rpb-2 – DNA-directed RNA polymerase II subunit RPB2 in Caenorhabditis elegans

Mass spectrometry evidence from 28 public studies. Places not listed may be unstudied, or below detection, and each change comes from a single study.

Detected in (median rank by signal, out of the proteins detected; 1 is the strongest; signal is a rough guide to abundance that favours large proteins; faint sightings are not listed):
  young adult	rank 680 of 4900 (3 studies, 680 to 1200)
  embryo	rank 560 of 1900 (1 study)
  gonad	rank 680 of 2500 (1 study)
  whole animal	rank 1000 of 5000 (3 studies, 1000 to 1400)
  larva	rank 1400 of 3300 (1 study)
  whole organism	rank 1700 of 4100 (6 studies, 1400 to 2200)
  adult worm	rank 1200 of 2100 (1 study)
  L4 larva	rank 2000 of 6000 (1 study)
  dauer larva	rank 1800 of 3100 (1 study)
  whole body	rank 2300 of 5100 (7 studies, 1100 to 3100)
  gravid adult	rank 2100 of 3400 (1 study)

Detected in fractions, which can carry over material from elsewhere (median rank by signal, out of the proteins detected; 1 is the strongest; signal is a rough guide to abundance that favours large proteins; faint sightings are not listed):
  whole-animal lysate, insoluble fraction	rank 610 of 2700 (1 study)
  whole-animal lysate, soluble fraction	rank 980 of 4000 (1 study)
  whole animal, insoluble fraction	rank 1000 of 3900 (1 study)
  L4 larva, mitochondria	rank 1700 of 5900 (1 study)

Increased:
  single whole adult Caenorhabditis elegans worms | adult day 10 vs adult day 5 | 1.7× (n=10)
  insoluble protein aggregates from Caenorhabditis elegans | day 6 vs day 0, wild type | 1.8× (n=3)
  whole adult C. elegans worms | day 5 vs day 1 of adulthood, wild type | 1.7× (n=4)
  whole adult C. elegans worms | day 15 vs day 1 of adulthood, wild type | 1.7× (n=4)

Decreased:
  soluble fraction of lysate from non-synchronized hsp-17 deletion Caenorhabditis elegans heated at 37 °C | added Sip1 vs no added chaperone | 2.2× (n=4)
  whole adult C. elegans worms | daf-2(e1370) vs wild type, both at day 15 of adulthood | 3.1× (n=4)

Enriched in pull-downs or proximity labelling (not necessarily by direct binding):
  anti-GFP immunoprecipitates from Caenorhabditis elegans animals | ENDU-2::EGFP pull-down vs control pull-down | quantified only in ENDU-2 IP (n=2)
  anti-OLLAS pull-downs from young adult Caenorhabditis elegans | RPB-9::OLLAS pull-down vs wild-type N2 control pull-down | 8.7× (n=4, technical repeats)

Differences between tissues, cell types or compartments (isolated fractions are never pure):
  Caenorhabditis elegans | gonad vs intestine, single-worm tissue | 51× higher (n=6)
  Caenorhabditis elegans | gonad vs intestine, tissue pooled from five worms | 9.5× higher (n=4)
  Caenorhabditis elegans | gonad vs intestine | 16× higher (n=3)